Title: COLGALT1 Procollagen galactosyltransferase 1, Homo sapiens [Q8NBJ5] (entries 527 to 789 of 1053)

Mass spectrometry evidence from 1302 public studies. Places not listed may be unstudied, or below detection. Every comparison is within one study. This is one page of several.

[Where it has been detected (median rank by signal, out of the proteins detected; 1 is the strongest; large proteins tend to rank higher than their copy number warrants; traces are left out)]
* pancreatic ductal adenocarcinoma xenograft (Homo sapiens with Mus musculus); rank 1200 of 2800 (1 study)
* NALM-6 cells; rank 2000 of 8100 (1 study)
* HCT-15 cells; rank 1700 of 5900 (2 studies, 1200 to 2200)
* colon cancer cells; rank 1700 of 6100 (1 study)
* pancreatic duct-like organoids; rank 1600 of 5200 (2 studies, 1100 to 2100)
* outer annulus fibrosus; rank 870 of 1500 (1 study)
* urothelial tumor cells; rank 1400 of 3700 (1 study)
* stem cell-derived cardiomyocyte aggregates; rank 1400 of 4000 (1 study)
* pluripotent stem cells; rank 1700 of 5600 (1 study)
* induced pluripotent stem cells; rank 2000 of 7700 (15 studies, middle half 1700 to 2500)
* T-ALL cells; rank 1600 of 4800 (2 studies, 1400 to 1700)
* skin; rank 1500 of 4700 (5 studies, 580 to 2500)
* HFF cells infected with parasites (Toxoplasma gondii with Homo sapiens); rank 1400 of 4000 (1 study)
* BeWo b30 cells; rank 1400 of 4000 (1 study)
* embryonic stem cells; rank 1900 of 7100 (6 studies, 950 to 2600)
* MAST109 cells; rank 2100 of 8700 (1 study)
* BE(2)-C cells; rank 1700 of 5400 (2 studies, 1600 to 1700)
* hepatocyte-like cells; rank 1300 of 3300 (1 study)
* CFPAC-1 cells; rank 1100 of 2200 (2 studies, 980 to 1200)
* HCC1937 cells; rank 1500 of 4100 (1 study)
* SW620 cells; rank 1900 of 6700 (4 studies, 1700 to 2400)
* gastric tumor stroma; rank 910 of 1500 (1 study)
* COR-L24 cells; rank 2200 of 8500 (1 study)
* ABC-1 cells; rank 1300 of 3300 (1 study)
* RPTEC/TERT1 cells; rank 1400 of 3300 (2 studies, 1200 to 1500)
* germinal vesicle oocytes; rank 1800 of 6000 (1 study)
* AsPC-1 cells; rank 1500 of 4000 (3 studies, 900 to 1600)
* NT2-D1 cells; rank 1600 of 4800 (1 study)
* iPSC-derived retinal pigment epithelium; rank 2100 of 7600 (1 study)
* pancreatic ductal adenocarcinoma cells; rank 900 of 1400 (1 study)
* SEM cells; rank 2100 of 8100 (1 study)
* pancreatic tumor epithelium; rank 1300 of 3200 (1 study)
* SD-1 cells; rank 1800 of 5700 (1 study)
* RPE1 cells; rank 1300 of 3000 (5 studies, 720 to 1900)
* OE19 cells; rank 1400 of 3200 (1 study)
* stem cell-derived cerebral organoids; rank 1800 of 5600 (1 study)
* urothelial tumoroids; rank 1500 of 3800 (1 study)
* pancreas; rank 1900 of 6200 (3 studies, 1200 to 2700)
* HFE cells; rank 990 of 1700 (1 study)
* OCI-Ly1 cells; rank 2200 of 7900 (1 study)
* gastric tumor tissue immune cells; rank 980 of 1600 (1 study)
* H1299 cells; rank 2100 of 7300 (3 studies, 1500 to 2400)
* A549-ACE2 cells; rank 1800 of 5700 (3 studies, 1500 to 2000)
* A549-ACE2 cells (Homo sapiens with Severe acute respiratory syndrome coronavirus 2); rank 1900 of 5700 (3 studies, 1600 to 2000)
* ACH-3P cells; rank 1300 of 2600 (1 study)
* neural progenitor cells; rank 2100 of 7300 (3 studies, 1800 to 2200)
* aortic valve; rank 1500 of 3800 (1 study)
* NCI-H292 cells; rank 1100 of 2000 (1 study)
* colon goblet cells; rank 2000 of 6800 (1 study)
* low-density neutrophils; rank 1400 of 3200 (1 study)
* colon mucosa; rank 1600 of 4200 (3 studies, 1400 to 2200)
* neural stem cell spheroids; rank 1300 of 2600 (1 study)
* iPSC-derived midbrain dopaminergic neurons; rank 2100 of 6800 (2 studies, 1900 to 2200)
* iPSC-derived cardiomyocytes; rank 1700 of 4600 (8 studies, middle half 1500 to 1900)
* H460 cells; rank 1700 of 4800 (2 studies)
* lung; rank 1600 of 4000 (8 studies, middle half 1400 to 1800)
* pancreatic β-like cell spheroids; rank 1200 of 2400 (1 study)
* SW48 cells; rank 1500 of 3400 (1 study)
* LS174T cells; rank 1700 of 4700 (2 studies, 1600 to 1800)
* mature scar; rank 950 of 1400 (1 study)
* prostate tumor orthograft (Homo sapiens with Mus musculus); rank 1400 of 3000 (1 study)
* colorectal adenoma; rank 1800 of 5200 (2 studies, 1700 to 2000)
* MDA-MB-436 cells; rank 1000 of 1600 (1 study)
* H1975 cells; rank 1400 of 3000 (1 study)
* ACHN cells; rank 1500 of 3400 (1 study)
* HPAC cells; rank 2000 of 6100 (1 study)
* cortical organoids; rank 1800 of 4900 (4 studies, 1700 to 3400)
* KMS-34 cells; rank 1800 of 4700 (1 study)
* Jurkat cells; rank 2100 of 6500 (15 studies, middle half 1800 to 2300)
* Huh1 cells; rank 2000 of 5900 (2 studies, 1700 to 2300)
* ovarian clear cell carcinoma cells; rank 2000 of 6100 (1 study)
* WaGa cells (Homo sapiens with Merkel cell polyomavirus); rank 1700 of 4200 (1 study)
* mobilized peripheral blood CD34+ cells; rank 2400 of 8300 (1 study)
* SU-DIPGXIII cells; rank 1300 of 2600 (1 study)
* Huh-7 Lunet cells; rank 1400 of 2700 (1 study)
* meninges; rank 1500 of 3100 (1 study)
* skeletal muscle fibers; rank 1400 of 2800 (2 studies, 910 to 1900)
* HPAF-II cells; rank 1400 of 2700 (3 studies, 1200 to 1600)
* cardiac organoids; rank 1900 of 5200 (2 studies, 1500 to 2300)
* HEK293T cells (Homo sapiens with Severe acute respiratory syndrome coronavirus 2); rank 1900 of 5200 (1 study)
* SK-BR-3 cells; rank 2000 of 5600 (3 studies, 1900 to 3100)
* bone marrow plasma cells; rank 2000 of 5900 (1 study)
* adipocytes; rank 1600 of 3700 (2 studies, 750 to 2500)
* intestinal epithelial cell monolayers; rank 2000 of 5500 (1 study)
* kidney; rank 1700 of 3900 (5 studies, 700 to 2500)
* LUHMES cells; rank 1800 of 4700 (2 studies, 1500 to 2100)
* differentiated neural progenitor cells; rank 2100 of 5900 (1 study)
* MOLT-4 cells; rank 2000 of 5600 (2 studies, 1900 to 2100)
* endometrium; rank 1700 of 4000 (1 study)
* exocrine pancreas parenchyma; rank 1300 of 2500 (1 study)
* MCF-7 cells; rank 1900 of 4700 (27 studies, middle half 1600 to 2200)
* HMEC-1 cells; rank 1600 of 3300 (1 study)
* spleen; rank 1500 of 3200 (1 study)
* oocytes; rank 1200 of 1900 (1 study)
* BT-474 cells; rank 2100 of 5800 (4 studies, 1100 to 2700)
* CD4+ CAR-T cells; rank 2000 of 5100 (1 study)
* H292 cells; rank 1100 of 1700 (1 study)
* iPSC-derived cortical neurons; rank 2000 of 5500 (2 studies, 2000 to 2100)
* carotid artery; rank 1300 of 2200 (1 study)
* iPSC-derived neurons; rank 2300 of 6800 (6 studies, 1200 to 3200)
* MKL-1 cells (Homo sapiens with Merkel cell polyomavirus); rank 1700 of 3900 (1 study)
* hematopoietic stem cells; rank 1600 of 3500 (1 study)
* right atrial appendage; rank 1800 of 3900 (1 study)
* testis; rank 2100 of 5700 (1 study)
* ALL-SIL cells; rank 1600 of 3300 (1 study)
* nasal mucosa; rank 1800 of 4000 (1 study)
* Hs 766T cells; rank 1500 of 2700 (1 study)
* JSQ-3 cells; rank 1600 of 3300 (1 study)
* A549 cells (Homo sapiens with Severe acute respiratory syndrome coronavirus 2); rank 1800 of 4100 (4 studies, 1300 to 2600)
* blood neutrophils; rank 1800 of 3800 (9 studies, middle half 1500 to 1900)
* peripheral blood leukocytes; rank 1800 of 4100 (1 study)
* SW1463 cells; rank 2700 of 8600 (1 study)
* PL45 cells; rank 1400 of 2500 (1 study)
* Huh7 xenograft tumor (Homo sapiens with Mus musculus); rank 1900 of 4400 (1 study)
* MDA-MB-415 cells; rank 1800 of 4000 (1 study)
* HD-MB03 cells; rank 1900 of 4300 (2 studies)
* T47D cells; rank 2000 of 4800 (7 studies, 1200 to 2400)
* sperm; rank 2300 of 6300 (2 studies, 1900 to 2700)
* H1792 cells; rank 1600 of 2900 (1 study)
* platelets; rank 1800 of 3800 (2 studies, 1300 to 2300)
* hepatocytes; rank 1800 of 4000 (4 studies, 1400 to 2400)
* EBC-1 cells; rank 2500 of 7100 (1 study)
* SeAx cells; rank 1700 of 3500 (1 study)
* esophagus; rank 2300 of 5800 (3 studies, 980 to 2800)
* sputum; rank 1500 of 2600 (1 study)
* A431/CCKBR cells; rank 1800 of 3500 (1 study)
* visceral adipose tissue; rank 1400 of 2400 (2 studies, 1200 to 1700)
* iPSC-derived neural cells; rank 2700 of 8300 (1 study)
* OMM2.5 cells; rank 1700 of 3400 (1 study)
* intrahepatic cholangiocarcinoma cell lines; rank 1500 of 2700 (1 study)
* SUP-T1 cells; rank 1700 of 3100 (1 study)
* thyroid gland; rank 1900 of 4100 (2 studies, 1600 to 2300)
* exocrine pancreas; rank 2300 of 5800 (2 studies)
* glioblastoma tumor; rank 1700 of 3100 (1 study)
* kidney tubules; rank 2100 of 5000 (1 study)
* KYSE-270 cells; rank 2800 of 8300 (1 study)
* adrenal gland; rank 2400 of 6300 (3 studies, 1900 to 2600)
* TT cells; rank 2800 of 8100 (1 study)
* SW480 and SW620 cells; rank 1900 of 3700 (1 study)
* left ventricle; rank 2300 of 5600 (4 studies, 1800 to 3000)
* H1944 cells; rank 1600 of 2700 (1 study)
* NLF cells; rank 1900 of 3600 (1 study)
* CCRF-CEM cells; rank 1900 of 3600 (1 study)
* NUGC cells; rank 1500 of 2200 (1 study)
* epidermis; rank 1600 of 2400 (2 studies, 1400 to 1800)
* hepatocyte spheroids; rank 1900 of 3700 (1 study)
* T cells; rank 2100 of 4400 (5 studies, 1300 to 2500)
* heart; rank 1900 of 3600 (2 studies, 1600 to 2200)
* P12-ICHIKAWA cells; rank 1900 of 3300 (1 study)
* liver; rank 2200 of 4800 (17 studies, middle half 1900 to 2600)
* NBL-S cells; rank 2000 of 3900 (1 study)
* neutrophils; rank 1800 of 3000 (3 studies, 1600 to 2100)
* Patu-T cells; rank 1700 of 2800 (1 study)
* pancreatic cancer cell lines; rank 1900 of 3500 (1 study)
* tonsil; rank 2300 of 5000 (1 study)
* left ventricle myocardium; rank 1700 of 2800 (1 study)
* PANC-1 and stellate cell co-culture; rank 1500 of 2200 (1 study)
* A549 cells (Homo sapiens with Influenza B virus); rank 2400 of 5300 (1 study)
* blood; rank 1900 of 3400 (1 study)
* iPSC-derived dopaminergic neurons; rank 3100 of 8800 (1 study)
* 2102Ep cells; rank 1900 of 3200 (1 study)
* epithelial cells; rank 1800 of 2900 (1 study)
* MM.1S cells; rank 2800 of 6800 (5 studies, 600 to 4100)
* iPSC-derived cardiomyocyte differentiation culture; rank 2200 of 4400 (1 study)
* CD4+ T cells; rank 3000 of 7700 (2 studies, 1800 to 4100)
* SQ20B cells; rank 1900 of 3200 (1 study)
* PEER cells; rank 2000 of 3400 (1 study)
* LOUCY cells; rank 2100 of 3600 (1 study)
* alveolar type 2 epithelial cells; rank 1800 of 2600 (1 study)
* differentiated neurons; rank 2000 of 3200 (1 study)
* honeycomb cyst airway; rank 2100 of 3500 (1 study)
* MOLT-16 cells; rank 2100 of 3400 (1 study)
* RPMI-8226 cells; rank 2500 of 4900 (3 studies, 1100 to 2700)
* kidney tubulointerstitium; rank 3000 of 6800 (1 study)
* CD8+ CAR-T cells; rank 2900 of 6400 (1 study)
* ES-2 cells; rank 2500 of 4800 (1 study)
* femoral artery; rank 2200 of 3600 (1 study)
* neurons; rank 2800 of 5800 (1 study)
* kidney organoids; rank 2300 of 3800 (2 studies, 2200 to 2400)
* mitral valve; rank 2000 of 3000 (1 study)
* double-positive cells; rank 2800 of 5800 (1 study)
* RC-K8 cells; rank 3300 of 7800 (1 study)
* HPB-ALL cells; rank 2100 of 3200 (1 study)
* stratum corneum; rank 2200 of 3500 (1 study)
* heart left ventricle; rank 3100 of 6800 (2 studies, 2900 to 3200)
* pancreatic islets; rank 2800 of 5800 (2 studies, 2400 to 3300)
* ileum; rank 2200 of 3500 (1 study)
* kidney cortex; rank 3000 of 6200 (1 study)
* transplanted colon organoids; rank 2600 of 4700 (1 study)
* LGG275 astrocytoma cells; rank 2800 of 5300 (1 study)
* right atrium; rank 2800 of 5200 (2 studies, 2400 to 3100)
* H9 embryonic stem cells; rank 2600 of 4600 (1 study)
* retinal pigment epithelium; rank 3200 of 7100 (1 study)
* urinary bladder; rank 2600 of 4600 (1 study)
* blastocyst; rank 3000 of 5800 (1 study)
* myocardium; rank 3000 of 6000 (1 study)
* soleus muscle; rank 2400 of 3600 (1 study)
* anterior lens capsule; rank 3000 of 5500 (1 study)
* left atrium; rank 3000 of 5300 (1 study)
* mammary xenograft tumor (Homo sapiens with Mus musculus); rank 3700 of 8100 (1 study)
* iPSC-derived midbrain progenitor cells; rank 3400 of 6700 (1 study)
* pheochromocytoma cells; rank 2500 of 3600 (1 study)
* skeletal muscle; rank 2900 of 4600 (2 studies, 2600 to 3100)
* brain organoids (Homo sapiens with Oropouche virus); rank 3100 of 5200 (1 study)
* jejunal mucosa; rank 3400 of 6400 (1 study)
* pluripotent stem cell-derived neurons; rank 2800 of 4100 (1 study)
* NIH:OVCAR-3 cells; rank 3100 of 4900 (1 study)
* HEL cells; rank 3300 of 5500 (1 study)
* B cells; rank 3100 of 4900 (2 studies, 1800 to 4300)
* telencephalic organoids; rank 3400 of 5900 (1 study)
* jejunal enterocytes; rank 3500 of 6200 (1 study)
* interventricular septum; rank 3300 of 5400 (1 study)
* VCaP cells; rank 3700 of 6300 (2 studies, 3100 to 4200)
* cultured breast cell line; rank 3900 of 6900 (1 study)
* T2 cells; rank 3200 of 4700 (1 study)
* stem cell-derived islets; rank 3200 of 4700 (1 study)
* prefrontal cortex; rank 4400 of 8500 (1 study)
* JeKo-1 cells; rank 3700 of 5500 (1 study)
* hippocampal graft (Homo sapiens with Mus musculus); rank 4800 of 7600 (1 study)
* brain; rank 4400 of 6300 (1 study)

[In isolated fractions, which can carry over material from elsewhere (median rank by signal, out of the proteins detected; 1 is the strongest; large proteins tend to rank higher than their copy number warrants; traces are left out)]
* HEK293T cells, SEC61b-positive ER membrane vesicles; rank 110 of 1700 (1 study)
* HEK293T cells, REEP5-positive ER membrane vesicles; rank 170 of 3700 (1 study)
* glioblastoma cells, mitochondria-associated membranes; rank 250 of 7500 (1 study)
* K562 cells, mitochondria soluble fraction; rank 140 of 2200 (1 study)
* K562 cells, mitochondria; rank 180 of 3100 (1 study)
* engineered vascular tissue, ECM-enriched extract (guanidine); rank 370 of 7800 (1 study)
* fibroblasts, organelles; rank 350 of 6700 (1 study)
* MOLM-13 cells, mitochondria; rank 220 of 2100 (1 study)
* fibroblasts, organelles (Homo sapiens with Murine respirovirus); rank 420 of 6700 (1 study)
* iPSC-derived cardiac fibroblast matrix, decellularized extracellular matrix; rank 390 of 5700 (1 study)
* adipocytes, mitochondria; rank 230 of 2000 (1 study)
* HEK293F cells, microsomes; rank 320 of 3500 (1 study)
* KM12L4a cells, culture medium; rank 290 of 2700 (1 study)
* SUM159PT cells, lipid droplets; rank 150 of 620 (1 study)
* fibroblasts, mitochondria; rank 300 of 2300 (1 study)
* fibroblasts, nucleus; rank 500 of 6600 (1 study)
* fibroblasts, nucleus (Homo sapiens with Murine respirovirus); rank 510 of 6600 (1 study)
* engineered vascular tissue, soluble extract; rank 620 of 8100 (1 study)
* HEK293T cells, microsomes; rank 560 of 6400 (1 study)
* SW1573 cells, culture medium; rank 220 of 970 (1 study)
* IMR-90 cells, soluble fraction; rank 620 of 7100 (1 study)
* HEK293T cells, lysosomes; rank 390 of 2700 (1 study)
* K562 cells, mitochondria insoluble fraction; rank 400 of 2700 (1 study)
* PC-3 cells, membranes; rank 520 of 4600 (1 study)
* K562 cells, lysosomal insoluble fraction; rank 480 of 3600 (1 study)
* metastatic melanoma tissue, extracellular vesicles; rank 650 of 6000 (1 study)
* breast fibroblasts, extracellular vesicles; rank 370 of 1900 (1 study)
* U2OS cells, mitochondria; rank 390 of 2100 (1 study)
* Caco-2 cells, culture medium; rank 410 of 2200 (1 study)
* MHCC97L cells, extracellular vesicles; rank 340 of 1500 (1 study)
* MDA-MB-231 cells, extracellular vesicles; rank 380 of 1800 (2 studies, 280 to 490)
* HEK293 cells, mitochondria; rank 510 of 3100 (6 studies, 340 to 560)
* placenta, extracellular matrix; rank 300 of 1100 (1 study)
* NCI-H358 cells in decellularized lung scaffold, extracellular matrix extract (Homo sapiens with Rattus norvegicus); rank 500 of 3000 (1 study)
* HEK293 cells, soluble fraction; rank 620 of 4300 (1 study)
* N/TERT keratinocytes, cell surface; rank 510 of 2800 (1 study)
* MDA-MB-231 cells, membranes; rank 630 of 4300 (1 study)
* brain microvascular endothelial cells, extracellular vesicles; rank 520 of 2900 (1 study)
* BEAS-2B cells, nucleus; rank 610 of 3600 (1 study)
* K562 cells, lysosomes; rank 630 of 3700 (1 study)
* THP-1 macrophages, lipid droplets; rank 420 of 1600 (1 study)
* LAPC-4 cells, extracellular vesicles; rank 800 of 5600 (1 study)
* MDA-MB-231 cells, nucleus; rank 750 of 4600 (1 study)